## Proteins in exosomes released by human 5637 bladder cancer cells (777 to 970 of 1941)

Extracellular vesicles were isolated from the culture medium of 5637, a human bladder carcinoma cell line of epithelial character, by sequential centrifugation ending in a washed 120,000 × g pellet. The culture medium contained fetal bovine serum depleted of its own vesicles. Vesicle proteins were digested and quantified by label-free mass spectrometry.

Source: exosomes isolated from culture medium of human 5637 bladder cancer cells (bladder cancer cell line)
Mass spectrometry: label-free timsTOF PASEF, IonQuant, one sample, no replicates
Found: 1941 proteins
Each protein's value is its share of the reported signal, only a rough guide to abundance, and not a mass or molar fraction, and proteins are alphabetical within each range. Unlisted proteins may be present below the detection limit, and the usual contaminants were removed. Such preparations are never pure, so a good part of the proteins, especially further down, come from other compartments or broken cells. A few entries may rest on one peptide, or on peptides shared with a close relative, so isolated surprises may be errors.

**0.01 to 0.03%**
ABCE1 (ATP-binding cassette sub-family E member 1) | annotated in: cytoplasm and mitochondrion
ABCF1 (ATP-binding cassette sub-family F member 1) | annotated in: cytoplasm and nucleus
ACO1 (Cytoplasmic aconitate hydratase) | annotated in: cytoplasm and cytosol
ACP1 (Low molecular weight phosphotyrosine protein phosphatase) | annotated in: cytoplasm
ACSL4 (Long-chain-fatty-acid--CoA ligase 4) | annotated in: mitochondrion and peroxisome
ADGRE5 (Adhesion G protein-coupled receptor E5) | annotated in: cell membrane and secreted
ADSS2 (Adenylosuccinate synthetase isozyme 2) | annotated in: cytoplasm and mitochondrion
AGPS (Alkyldihydroxyacetonephosphate synthase, peroxisomal) | annotated in: peroxisome
AMY1B (Alpha-amylase 1B) | annotated in: secreted
ANO1 (Anoctamin-1) | annotated in: apical cell membrane and presynapse
AP3D1 (AP-3 complex subunit delta-1) | annotated in: cytoplasm and Golgi
APRT (Adenine phosphoribosyltransferase) | annotated in: cytoplasm
ARHGAP17 (Rho GTPase-activating protein 17) | annotated in: membrane and cytoplasm
ARPC3 (Actin-related protein 2/3 complex subunit 3) | annotated in: cytoplasm and cytoskeleton
ARRDC1 (Arrestin domain-containing protein 1) | annotated in: cell membrane
ASL (Argininosuccinate lyase)
ATP2C1 (Calcium-transporting ATPase type 2C member 1) | annotated in: Golgi
ATP6V1A (V-type proton ATPase catalytic subunit A) | annotated in: cytoplasm and cytosol
ATP6V1B2 (V-type proton ATPase subunit B, brain isoform) | annotated in: apical cell membrane and melanosome
BANF1 (Barrier-to-autointegration factor) | annotated in: nucleus and chromosome
BLMH (Bleomycin hydrolase) | annotated in: cytoplasm and cytoplasmic granule
BZW1 (eIF5-mimic protein 2)
CAB39 (Calcium-binding protein 39) | annotated in: cytoplasm
CAPNS1 (Calpain small subunit 1) | annotated in: cytoplasm and cell membrane
CAVIN1 (Caveolae-associated protein 1) | annotated in: membrane and caveola
CD99 (CD99 antigen) | annotated in: membrane
CDK6 (Cyclin-dependent kinase 6) | annotated in: cytoplasm and nucleus
CDKN2A
CEMIP2 (Cell surface hyaluronidase CEMIP2) | annotated in: cell membrane
CHMP1B (Charged multivesicular body protein 1b) | annotated in: cytoplasm and cytosol
CKB (Creatine kinase B-type) | annotated in: cytoplasm and cytosol
CLASP1 (CLIP-associating protein 1) | annotated in: cytoplasm and cytoskeleton
CLINT1 (Clathrin interactor 1) | annotated in: cytoplasm and perinuclear region
COL17A1 (Collagen alpha-1(XVII) chain) | annotated in: cell junction and hemidesmosome
COPB2 (Coatomer subunit beta') | annotated in: cytoplasm and cytosol
CPNE1 (Copine-1) | annotated in: nucleus and cytoplasm
CRMP1 (Dihydropyrimidinase-related protein 1) | annotated in: cytoplasm and cytoskeleton
CTTN (Src substrate cortactin) | annotated in: cytoplasm and cytoskeleton
CXADR (Coxsackievirus and adenovirus receptor) | annotated in: cell membrane and basolateral cell membrane
DARS1 (Aspartate--tRNA ligase, cytoplasmic) | annotated in: cytoplasm and cytosol
DCBLD2 (Discoidin, CUB and LCCL domain-containing protein 2) | annotated in: membrane
DDAH2 (Putative hydrolase DDAH2) | annotated in: cytoplasm and mitochondrion
DDB1 (DNA damage-binding protein 1) | annotated in: cytoplasm and nucleus
DDT (D-dopachrome decarboxylase) | annotated in: cytoplasm
DDX21 (Nucleolar RNA helicase 2) | annotated in: nucleus and nucleolus
DDX46 (Probable ATP-dependent RNA helicase DDX46) | annotated in: nucleus and cajal body
DDX6 (Probable ATP-dependent RNA helicase DDX6) | annotated in: cytoplasm and p-body
DNAJB1 (DnaJ homolog subfamily B member 1) | annotated in: cytoplasm and nucleus
DNAJC7 (DnaJ homolog subfamily C member 7) | annotated in: cytoplasm and nucleus
DNM1L (Dynamin-1-like protein) | annotated in: cytoplasm and cytosol
DPP3 (Dipeptidyl peptidase 3) | annotated in: cytoplasm and cytosol
DYNLL1 (Dynein light chain 1, cytoplasmic) | annotated in: cytoplasm and cytoskeleton
EBP (3-beta-hydroxysteroid-Delta(8),Delta(7)-isomerase) | annotated in: endoplasmic reticulum and nucleus
ECE1 (Endothelin-converting enzyme 1) | annotated in: cell membrane
EDIL3 (EGF-like repeat and discoidin I-like domain-containing protein 3) | annotated in: secreted
EEF1B2 (Elongation factor 1-beta)
EIF1AY (Eukaryotic translation initiation factor 1A, Y-chromosomal) | annotated in: cytoplasm
EIF3E (Eukaryotic translation initiation factor 3 subunit E) | annotated in: cytoplasm and nucleus
EIF3L (Eukaryotic translation initiation factor 3 subunit L) | annotated in: cytoplasm
EIF5 (Eukaryotic translation initiation factor 5) | annotated in: cytoplasm
ELOB (Elongin-B) | annotated in: nucleus
ELOC (Elongin-C) | annotated in: nucleus
EML2 (Echinoderm microtubule-associated protein-like 2) | annotated in: cytoplasm and cytoskeleton
ENAH (Protein enabled homolog) | annotated in: cytoplasm and cytoskeleton
EPB41L2 (Band 4.1-like protein 2) | annotated in: cytoplasm and cytoskeleton
EPHB4 (Ephrin type-B receptor 4) | annotated in: cell membrane
FDFT1 (Squalene synthase) | annotated in: endoplasmic reticulum
FH (Fumarate hydratase, mitochondrial) | annotated in: mitochondrion and cytoplasm
FLNC (Filamin-C) | annotated in: cytoplasm and membrane
FUS (RNA-binding protein FUS) | annotated in: nucleus
G3BP1 (Ras GTPase-activating protein-binding protein 1) | annotated in: cytoplasm and cytosol
GPM6A (Neuronal membrane glycoprotein M6-a) | annotated in: cell membrane and cell projection
GPX4 (Phospholipid hydroperoxide glutathione peroxidase GPX4) | annotated in: mitochondrion and cytoplasm
GRB2 (Growth factor receptor-bound protein 2) | annotated in: nucleus and cytoplasm
GTF2I (General transcription factor II-I) | annotated in: cytoplasm and nucleus
GYS1 (Glycogen [starch] synthase, muscle)
HDGFL3 (Hepatoma-derived growth factor-related protein 3) | annotated in: nucleus
HNRNPA0 (Heterogeneous nuclear ribonucleoprotein A0) | annotated in: nucleus
HPRT1 (Hypoxanthine-guanine phosphoribosyltransferase) | annotated in: cytoplasm
HSD17B10 (3-hydroxyacyl-CoA dehydrogenase type-2) | annotated in: mitochondrion
HYOU1 (Hypoxia up-regulated protein 1) | annotated in: endoplasmic reticulum
IGF1R (Insulin-like growth factor 1 receptor) | annotated in: cell membrane
IGF2BP3 (Insulin-like growth factor 2 mRNA-binding protein 3) | annotated in: nucleus and cytoplasm
ILF3 (Interleukin enhancer-binding factor 3) | annotated in: nucleus and nucleolus
IMMT (MICOS complex subunit MIC60) | annotated in: mitochondrion
IMUP (Immortalization up-regulated protein) | annotated in: nucleus
IPO7 (Importin-7) | annotated in: cytoplasm and nucleus
IQGAP2 (Ras GTPase-activating-like protein IQGAP2)
IST1 (IST1 homolog) | annotated in: cytoplasmic vesicle and cytoplasm
ITCH (E3 ubiquitin-protein ligase Itchy homolog) | annotated in: cell membrane and cytoplasm
JAK1 (Tyrosine-protein kinase JAK1) | annotated in: endomembrane system
KHSRP (Far upstream element-binding protein 2) | annotated in: nucleus and cytoplasm
KPNA6 (Importin subunit alpha-7)
LAMA2 (Laminin subunit alpha-2) | annotated in: secreted and extracellular space
LAMA4 (Laminin subunit alpha-4) | annotated in: secreted and extracellular space
LCN2 (Neutrophil gelatinase-associated lipocalin) | annotated in: secreted and cytoplasmic granule lumen
LIN7C (Protein lin-7 homolog C) | annotated in: cell membrane and basolateral cell membrane
LRRC57 (Leucine-rich repeat-containing protein 57) | annotated in: membrane
LRRC59 (Leucine-rich repeat-containing protein 59) | annotated in: microsome membrane and endoplasmic reticulum
MARS1 (Methionine--tRNA ligase, cytoplasmic) | annotated in: cytoplasm and cytosol
MCM4 (DNA replication licensing factor MCM4) | annotated in: nucleus and chromosome
MPP1 (55 kDa erythrocyte membrane protein) | annotated in: cell membrane and cell projection
MRTO4 (mRNA turnover protein 4 homolog) | annotated in: nucleus and nucleolus
MTAP (S-methyl-5'-thioadenosine phosphorylase) | annotated in: cytoplasm and nucleus
MYO1D (Unconventional myosin-Id) | annotated in: cytoplasm and perikaryon
NBEAL2 (Neurobeachin-like protein 2) | annotated in: endoplasmic reticulum
NDRG1 (Protein NDRG1) | annotated in: cytoplasm and cytosol
NOP58 (Nucleolar protein 58) | annotated in: nucleus and nucleolus
NQO1 (NAD(P)H dehydrogenase [quinone] 1) | annotated in: cytoplasm and cytosol
NSF (Vesicle-fusing ATPase) | annotated in: cytoplasm
OCLN (Occludin) | annotated in: cell membrane and cell junction
ORAI1 (Calcium release-activated calcium channel protein 1) | annotated in: cell membrane and basolateral cell membrane
OXSR1 (Serine/threonine-protein kinase OSR1) | annotated in: cytoplasm
PA2G4 (Proliferation-associated protein 2G4) | annotated in: cytoplasm and nucleus
PAFAH1B3 (Platelet-activating factor acetylhydrolase IB subunit alpha1) | annotated in: cytoplasm
PALS2 (Protein PALS2) | annotated in: membrane
PDCD10 (Programmed cell death protein 10) | annotated in: cytoplasm and Golgi
PDIA6 (Protein disulfide-isomerase A6) | annotated in: endoplasmic reticulum and cell membrane
PEF1 (Peflin) | annotated in: cytoplasm and endoplasmic reticulum
PELP1 (Proline-, glutamic acid- and leucine-rich protein 1) | annotated in: nucleus and nucleolus
PEX14 (Peroxisomal membrane protein PEX14) | annotated in: peroxisome
PIP4K2A (Phosphatidylinositol 5-phosphate 4-kinase type-2 alpha) | annotated in: cell membrane and nucleus
PKP3 (Plakophilin-3) | annotated in: nucleus and cell junction
PLCB3 (1-phosphatidylinositol 4,5-bisphosphate phosphodiesterase beta-3) | annotated in: cytoplasm and membrane
PLEK (Pleckstrin)
PLTP (Phospholipid transfer protein) | annotated in: secreted and nucleus
PPA1 (Inorganic pyrophosphatase) | annotated in: cytoplasm
PPM1G (Protein phosphatase 1G) | annotated in: cytoplasm and membrane
PPP2R2A (Serine/threonine-protein phosphatase 2A 55 kDa regulatory subunit B alpha isoform)
PPP3CA (Protein phosphatase 3 catalytic subunit alpha) | annotated in: cytoplasm and cell membrane
PRPS2 (Ribose-phosphate pyrophosphokinase 2)
PSMA2 (Proteasome subunit alpha type-2) | annotated in: cytoplasm and nucleus
PSMB2 (Proteasome subunit beta type-2) | annotated in: cytoplasm and nucleus
PSMD14 (26S proteasome non-ATPase regulatory subunit 14)
PSMD7 (26S proteasome non-ATPase regulatory subunit 7)
PSME3 (Proteasome activator complex subunit 3) | annotated in: nucleus and cytoplasm
PTPRC (Receptor-type tyrosine-protein phosphatase C) | annotated in: cell membrane and membrane raft
RALY (RNA-binding protein Raly) | annotated in: nucleus
RNPS1 (RNA-binding protein with serine-rich domain 1) | annotated in: nucleus and cytoplasm
RPL24 (Large ribosomal subunit protein eL24) | annotated in: cytoplasm
RPL29 (Large ribosomal subunit protein eL29) | annotated in: cytoplasm
RPL34 (Large ribosomal subunit protein eL34) | annotated in: cytoplasm and cytosol
RPL36 (Large ribosomal subunit protein eL36) | annotated in: cytoplasm and cytosol
RPL9P9
RPS17 (Small ribosomal subunit protein eS17) | annotated in: cytoplasm and nucleus
RPS24 (Small ribosomal subunit protein eS24) | annotated in: cytoplasm and nucleus
RPS27 (Small ribosomal subunit protein eS27) | annotated in: cytoplasm and nucleus
S100A13 (Protein S100-A13) | annotated in: cytoplasm and secreted
S100A14 (Protein S100-A14) | annotated in: cytoplasm
SDC1 (Syndecan-1) | annotated in: membrane and secreted
SEC13 (Protein SEC13 homolog) | annotated in: cytoplasmic vesicle and copii-coated vesicle membrane
SEC22B (Vesicle-trafficking protein SEC22b) | annotated in: endoplasmic reticulum and Golgi
SEC24C (Protein transport protein Sec24C) | annotated in: cytoplasmic vesicle and copii-coated vesicle membrane
SEPTIN6 (Septin-6) | annotated in: cytoplasm and cytoskeleton
SEPTIN8 (Septin-8) | annotated in: cytoplasm and cytoskeleton
SF3B1 (Splicing factor 3B subunit 1) | annotated in: nucleus
SLC12A2 (Solute carrier family 12 member 2) | annotated in: basolateral cell membrane
SLC7A6 (Y+L amino acid transporter 2) | annotated in: cell membrane
SMARCA5 (SWI/SNF-related matrix-associated actin-dependent regulator of chromatin subfamily A member 5) | annotated in: nucleus and chromosome
SNRNP200 (U5 small nuclear ribonucleoprotein 200 kDa helicase) | annotated in: nucleus
SNRPD1 (Small nuclear ribonucleoprotein Sm D1) | annotated in: cytoplasm and cytosol
SNRPE (Small nuclear ribonucleoprotein E) | annotated in: cytoplasm and cytosol
SNX1 (Sorting nexin-1) | annotated in: endosome membrane and Golgi
SNX2 (Sorting nexin-2) | annotated in: early endosome membrane and cell projection
SORD (Sorbitol dehydrogenase) | annotated in: mitochondrion and cell projection
SPTLC1 (Serine palmitoyltransferase 1) | annotated in: endoplasmic reticulum
SQSTM1 (Sequestosome-1) | annotated in: cytoplasmic vesicle and autophagosome
STEAP3 (Metalloreductase STEAP3) | annotated in: endosome membrane
STOML2 (Stomatin-like protein 2, mitochondrial) | annotated in: cell membrane and mitochondrion
STX12 (Syntaxin-12) | annotated in: endosome membrane and Golgi
STXBP2 (Syntaxin-binding protein 2)
TM9SF3 (Transmembrane 9 superfamily member 3) | annotated in: membrane
TMBIM1 (Protein lifeguard 3) | annotated in: membrane and lysosome
TMED5 (Transmembrane emp24 domain-containing protein 5) | annotated in: endoplasmic reticulum and Golgi
TMED9 (Transmembrane emp24 domain-containing protein 9) | annotated in: endoplasmic reticulum and Golgi
TMOD3 (Tropomodulin-3) | annotated in: cytoplasm and cytoskeleton
TNFAIP2 (Tumor necrosis factor alpha-induced protein 2)
TNIK (TRAF2 and NCK-interacting protein kinase) | annotated in: nucleus and cytoplasm
TOP2B (DNA topoisomerase 2-beta) | annotated in: nucleus and nucleolus
TPBG (Trophoblast glycoprotein) | annotated in: cell membrane
TPR (Nucleoprotein TPR) | annotated in: nucleus and nuclear pore complex
TSPAN14 (Tetraspanin-14) | annotated in: cell membrane
TUFM (Elongation factor Tu, mitochondrial) | annotated in: mitochondrion
UCHL3 (Ubiquitin carboxyl-terminal hydrolase isozyme L3) | annotated in: cytoplasm
UGDH (UDP-glucose 6-dehydrogenase)
UNC13D (Protein unc-13 homolog D) | annotated in: cytoplasm and membrane
VARS1 (Valine--tRNA ligase)
VDAC3 (Non-selective voltage-gated ion channel VDAC3) | annotated in: mitochondrion and membrane
VPS29 (Vacuolar protein sorting-associated protein 29) | annotated in: cytoplasm and membrane
WARS1 (Tryptophan--tRNA ligase, cytoplasmic) | annotated in: cytoplasm
YBX1 (Y-box-binding protein 1) | annotated in: cytoplasm and nucleus
ZC3HAV1 (Zinc finger CCCH-type antiviral protein 1) | annotated in: cytoplasm and nucleus
ZDHHC5 (Palmitoyltransferase ZDHHC5) | annotated in: cell membrane and synapse
ZNF207 (BUB3-interacting and GLEBS motif-containing protein ZNF207) | annotated in: nucleus and chromosome